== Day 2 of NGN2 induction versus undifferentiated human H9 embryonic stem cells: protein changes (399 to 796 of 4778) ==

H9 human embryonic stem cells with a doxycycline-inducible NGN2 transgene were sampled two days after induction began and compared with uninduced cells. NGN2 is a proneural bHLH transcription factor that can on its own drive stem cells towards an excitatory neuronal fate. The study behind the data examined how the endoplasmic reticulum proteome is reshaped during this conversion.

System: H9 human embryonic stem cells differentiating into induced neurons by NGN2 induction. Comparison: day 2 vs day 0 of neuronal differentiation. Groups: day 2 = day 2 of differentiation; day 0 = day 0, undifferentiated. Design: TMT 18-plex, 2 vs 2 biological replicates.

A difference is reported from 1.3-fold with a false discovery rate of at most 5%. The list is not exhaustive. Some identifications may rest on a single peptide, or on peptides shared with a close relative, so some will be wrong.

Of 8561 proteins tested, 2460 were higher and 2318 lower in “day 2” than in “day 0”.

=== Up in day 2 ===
* TMEM38B | 4.5-fold
* GPC1 | 4.5-fold
* ATP1B2 | 4.5-fold
* EPB41L5 | 4.5-fold
* MARCKS | 4.4-fold
* CLDN5 | 4.4-fold
* TENM4 | 4.4-fold
* RTN4RL2 | 4.4-fold
* DOCK8 | 4.4-fold
* SLC16A7 | 4.3-fold
* POLR3GL | 4.3-fold
* AKR1B1 | 4.3-fold
* ELAPOR2 | 4.3-fold
* MYCBP | 4.3-fold
* SCMH1 | 4.3-fold
* SESN3 | 4.2-fold
* ARHGAP6 | 4.2-fold
* SLC66A2 | 4.2-fold
* CCDC92 | 4.2-fold
* PALM | 4.2-fold
* NRXN2 | 4.2-fold
* IGDCC4 | 4.2-fold
* ELAVL3 | 4.2-fold
* SLC38A5 | 4.2-fold
* BTBD17 | 4.2-fold
* DACH1 | 4.1-fold
* SORCS2 | 4.1-fold
* RBP1 | 4.1-fold
* FAM89A | 4.1-fold
* DLG4 | 4.1-fold
* FARP2 | 4-fold
* ST3GAL6 | 4-fold
* PBK | 4-fold
* SEMA5B | 4-fold
* HOMER3 | 4-fold
* PCTP | 4-fold
* CCDC85C | 4-fold
* AFAP1L1 | 4-fold
* DENND2B | 4-fold
* SERPINI1 | 4-fold
* WDTC1 | 4-fold
* ALPP | 4-fold
* ITGA7 | 4-fold
* VPS9D1 | 3.9-fold
* HPCAL4 | 3.9-fold
* PC | 3.9-fold
* ZNF516 | 3.9-fold
* BRSK1 | 3.9-fold
* ENO3 | 3.9-fold
* BMP1 | 3.9-fold
* RAI1 | 3.9-fold
* HGSNAT | 3.9-fold
* MPRIP | 3.9-fold
* ADGRG1 | 3.9-fold
* LRCH2 | 3.9-fold
* DCK | 3.9-fold
* CAMTA2 | 3.9-fold
* TBC1D2B | 3.9-fold
* CCNY | 3.9-fold
* DNAJB4 | 3.8-fold
* TRAF3 | 3.8-fold
* MT-ND1 | 3.8-fold
* SCRN3 | 3.8-fold
* TMEM169 | 3.8-fold
* DLL1 | 3.8-fold
* CCDC88B | 3.8-fold
* LMBRD2 | 3.8-fold
* EXD3 | 3.7-fold
* PPP1R13B | 3.7-fold
* MXRA7 | 3.7-fold
* HPCA | 3.7-fold
* CRAT | 3.7-fold
* COMMD3 | 3.7-fold
* ARSD | 3.7-fold
* ITGA9 | 3.7-fold
* TMEM184C | 3.7-fold
* CD99 | 3.7-fold
* ST3GAL3 | 3.7-fold
* TIFA | 3.7-fold
* C9orf40 | 3.6-fold
* OGFRL1 | 3.6-fold
* FAM171A1 | 3.6-fold
* TAGLN3 | 3.6-fold
* CES2 | 3.6-fold
* ADAM9 | 3.6-fold
* EMILIN1 | 3.6-fold
* INKA1 | 3.6-fold
* BACE1 | 3.6-fold
* SULF1 | 3.6-fold
* FKBP9 | 3.6-fold
* CST3 | 3.6-fold
* NAAA | 3.6-fold
* CHN2 | 3.6-fold
* CSPG4 | 3.6-fold
* ABHD3 | 3.6-fold
* ADCY9 | 3.6-fold
* HSPA12A | 3.6-fold
* DOCK6 | 3.6-fold
* SNPH | 3.6-fold
* SUN2 | 3.5-fold
* IRF4 | 3.5-fold
* EHD2 | 3.5-fold
* DISP2 | 3.5-fold
* IDI1 | 3.5-fold
* DET1 | 3.5-fold
* RTN1 | 3.5-fold
* AKT1 | 3.5-fold
* SLC8A2 | 3.5-fold
* MRC2 | 3.5-fold
* TECPR1 | 3.5-fold
* S100A13 | 3.5-fold
* ROPN1L | 3.4-fold
* CACNG5 | 3.4-fold
* CFL2 | 3.4-fold
* TTC7B | 3.4-fold
* EEF1AKMT1 | 3.4-fold
* SEC11C | 3.4-fold
* CALCOCO2 | 3.4-fold
* EBF2 | 3.4-fold
* ABCB11 | 3.4-fold
* SEMA4F | 3.4-fold
* SNX18 | 3.4-fold
* ACSF2 | 3.4-fold
* TP53I13 | 3.4-fold
* ANKRD54 | 3.4-fold
* NFASC | 3.4-fold
* MCRIP1 | 3.4-fold
* GALNT16 | 3.4-fold
* CASZ1 | 3.4-fold
* GXYLT2 | 3.4-fold
* NEXN | 3.4-fold
* ANO6 | 3.4-fold
* ABCB1 | 3.4-fold
* CCDC167 | 3.3-fold
* PTGFRN | 3.3-fold
* SETBP1 | 3.3-fold
* PON2 | 3.3-fold
* PDLIM3 | 3.3-fold
* SYTL1 | 3.3-fold
* DCLK2 | 3.3-fold
* ZNF184 | 3.3-fold
* SHANK3 | 3.3-fold
* LRFN3 | 3.3-fold
* LARP7 | 3.3-fold
* RPIA | 3.3-fold
* HSD11B1L | 3.3-fold
* AMOT | 3.3-fold
* DENND2A | 3.3-fold
* EHHADH | 3.3-fold
* PKDCC | 3.2-fold
* SOAT1 | 3.2-fold
* VHL | 3.2-fold
* ANO9 | 3.2-fold
* PDCD4 | 3.2-fold
* ARHGEF17 | 3.2-fold
* EPHB3 | 3.2-fold
* TTC39A | 3.2-fold
* NFATC4 | 3.2-fold
* TANC2 | 3.2-fold
* MYO6 | 3.2-fold
* RCN1 | 3.2-fold
* NFKB1 | 3.2-fold
* CHST8 | 3.2-fold
* C11orf24 | 3.2-fold
* TRIM36 | 3.2-fold
* YAF2 | 3.2-fold
* MBOAT2 | 3.2-fold
* MECOM | 3.2-fold
* MAN2A2 | 3.2-fold
* FIGN | 3.2-fold
* ALDH1L2 | 3.2-fold
* DAPK2 | 3.2-fold
* TMOD1 | 3.2-fold
* CAST | 3.2-fold
* RAC2 | 3.2-fold
* NPTX1 | 3.2-fold
* CPE | 3.2-fold
* IGSF3 | 3.2-fold
* PDE8A | 3.1-fold
* PBLD | 3.1-fold
* SPTBN4 | 3.1-fold
* TGM2 | 3.1-fold
* CYB5D2 | 3.1-fold
* PDE1A | 3.1-fold
* CSGALNACT2 | 3.1-fold
* CADM2 | 3.1-fold
* KALRN | 3.1-fold
* JAKMIP2 | 3.1-fold
* ARL2BP | 3.1-fold
* EPB41L3 | 3.1-fold
* CORO1C | 3.1-fold
* GGACT | 3.1-fold
* SNX30 | 3.1-fold
* DCHS1 | 3.1-fold
* KDM4C | 3.1-fold
* MCC | 3.1-fold
* ARHGAP28 | 3.1-fold
* CD99L2 | 3.1-fold
* DPP10 | 3.1-fold

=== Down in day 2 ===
* ARMCX2 | 3.3-fold
* TTLL4 | 3.3-fold
* ARAP3 | 3.3-fold
* LDB2 | 3.3-fold
* GRAMD1A | 3.3-fold
* PRKAR1B | 3.3-fold
* CA14 | 3.3-fold
* GLT8D2 | 3.3-fold
* USP36 | 3.3-fold
* TCERG1 | 3.3-fold
* PRKCH | 3.3-fold
* LRRC59 | 3.2-fold
* CDC6 | 3.2-fold
* SOCS1 | 3.2-fold
* PAK1IP1 | 3.2-fold
* RPL32 | 3.2-fold
* RIT1 | 3.2-fold
* MACIR | 3.2-fold
* LAMB2 | 3.2-fold
* PNISR | 3.2-fold
* TNK1 | 3.2-fold
* SERPINE2 | 3.2-fold
* MDN1 | 3.2-fold
* DEK | 3.2-fold
* ZNF217 | 3.2-fold
* FAM111A | 3.2-fold
* ATP1A2 | 3.1-fold
* NAF1 | 3.1-fold
* CDCA7L | 3.1-fold
* DKC1 | 3.1-fold
* SYDE1 | 3.1-fold
* TOP2A | 3.1-fold
* UTP15 | 3.1-fold
* NUP153 | 3.1-fold
* PIPOX | 3.1-fold
* KIT | 3.1-fold
* ROR1 | 3.1-fold
* VAT1L | 3.1-fold
* SMPDL3B | 3.1-fold
* SALL1 | 3.1-fold
* RHPN2 | 3.1-fold
* RAB20 | 3.1-fold
* DGKK | 3.1-fold
* PHLPP1 | 3.1-fold
* ZNRD2 | 3.1-fold
* NOP2 | 3.1-fold
* ETV6 | 3.1-fold
* ZNF93 | 3.1-fold
* IVNS1ABP | 3.1-fold
* RIOK1 | 3.1-fold
* FGFR4 | 3.1-fold
* EIF5B | 3.1-fold
* LYRM7 | 3-fold
* EPHA2 | 3-fold
* NUDT5 | 3-fold
* NOL10 | 3-fold
* LASP1 | 3-fold
* LIN28A | 3-fold
* GALNT17 | 3-fold
* RESF1 | 3-fold
* CASP8 | 3-fold
* AGMAT | 3-fold
* SUB1 | 3-fold
* PXN | 3-fold
* FGF13 | 3-fold
* POLR1B | 3-fold
* UPP1 | 3-fold
* ANK1 | 3-fold
* POLR1G | 3-fold
* CAV1 | 3-fold
* FHIP1A | 3-fold
* PYCARD | 2.9-fold
* DDX18 | 2.9-fold
* RECQL5 | 2.9-fold
* SIX4 | 2.9-fold
* PLAAT3 | 2.9-fold
* GAL3ST3 | 2.9-fold
* ESF1 | 2.9-fold
* WDR75 | 2.9-fold
* MEGF10 | 2.9-fold
* MIS18BP1 | 2.9-fold
* CPXM1 | 2.9-fold
* TRIP6 | 2.8-fold
* HMGB1 | 2.8-fold
* MYBBP1A | 2.8-fold
* NOL6 | 2.8-fold
* PLEKHA2 | 2.8-fold
* ARGLU1 | 2.8-fold
* GPC4 | 2.8-fold
* MAZ | 2.8-fold
* SLC39A14 | 2.8-fold
* ARFGEF3 | 2.8-fold
* ZNF670 | 2.8-fold
* MMP14 | 2.8-fold
* MAP7 | 2.8-fold
* RRP7A | 2.8-fold
* DDX25 | 2.8-fold
* HELLS | 2.8-fold
* MAGEE1 | 2.8-fold
* WDR43 | 2.8-fold
* WDR74 | 2.8-fold
* ERF | 2.8-fold
* SPATS2L | 2.8-fold
* ESPL1 | 2.8-fold
* SRRM1 | 2.8-fold
* FSTL1 | 2.8-fold
* NLRP2 | 2.8-fold
* PDCD11 | 2.7-fold
* AK4 | 2.7-fold
* SNAPC4 | 2.7-fold
* AUH | 2.7-fold
* FBLN1 | 2.7-fold
* ITPK1 | 2.7-fold
* CDH1 | 2.7-fold
* RPS19BP1 | 2.7-fold
* APOBEC3C | 2.7-fold
* PITPNC1 | 2.7-fold
* UQCRQ | 2.7-fold
* RGL3 | 2.7-fold
* CCDC88C | 2.7-fold
* TERF1 | 2.7-fold
* CCDC14 | 2.7-fold
* TFRC | 2.7-fold
* SCG5 | 2.7-fold
* TACC3 | 2.7-fold
* CBR1 | 2.7-fold
* WWC2 | 2.7-fold
* STK26 | 2.7-fold
* U2SURP | 2.7-fold
* APOL2 | 2.7-fold
* IGFBP2 | 2.7-fold
* PHF6 | 2.7-fold
* DHX33 | 2.6-fold
* NAGS | 2.6-fold
* UTP4 | 2.6-fold
* IFRD2 | 2.6-fold
* GRID2 | 2.6-fold
* CEBPZ | 2.6-fold
* LITAF | 2.6-fold
* TPM3 | 2.6-fold
* BOP1 | 2.6-fold
* FADS3 | 2.6-fold
* ZNF706 | 2.6-fold
* FHOD1 | 2.6-fold
* ENDOG | 2.6-fold
* RSL24D1 | 2.6-fold
* SINHCAF | 2.6-fold
* AURKA | 2.6-fold
* BCOR | 2.6-fold
* ABT1 | 2.6-fold
* ARMCX1 | 2.6-fold
* ZNF462 | 2.6-fold
* ZNF281 | 2.6-fold
* HDAC7 | 2.6-fold
* CPNE9 | 2.6-fold
* FAM117B | 2.6-fold
* CD200 | 2.6-fold
* PLCB3 | 2.6-fold
* SSRP1 | 2.6-fold
* CHEK1 | 2.6-fold
* PREX2 | 2.6-fold
* UCHL1 | 2.6-fold
* AK7 | 2.6-fold
* REXO4 | 2.6-fold
* L1RE1 | 2.6-fold
* TOP2B | 2.6-fold
* AGGF1 | 2.5-fold
* CXADR | 2.5-fold
* ZNF564 | 2.5-fold
* DTNA | 2.5-fold
* ST8SIA3 | 2.5-fold
* LRFN4 | 2.5-fold
* RIGI | 2.5-fold
* GFPT2 | 2.5-fold
* NOL11 | 2.5-fold
* TTC27 | 2.5-fold
* GOLM1 | 2.5-fold
* CLU | 2.5-fold
* EIF5 | 2.5-fold
* SLC3A2 | 2.5-fold
* NRP2 | 2.5-fold
* KLHL7 | 2.5-fold
* OFD1 | 2.5-fold
* WDR59 | 2.5-fold
* KIAA1549L | 2.5-fold
* JAG1 | 2.5-fold
* KIF20B | 2.5-fold
* PLK1 | 2.5-fold
* ENY2 | 2.5-fold
* S100A11 | 2.5-fold
* MCL1 | 2.5-fold
* POLR1E | 2.5-fold
* ARHGEF16 | 2.5-fold
* DDX47 | 2.5-fold
* ARHGAP4 | 2.5-fold
* PRPF40B | 2.5-fold
* SPOUT1 | 2.5-fold
* NOS1AP | 2.5-fold
* TCOF1 | 2.5-fold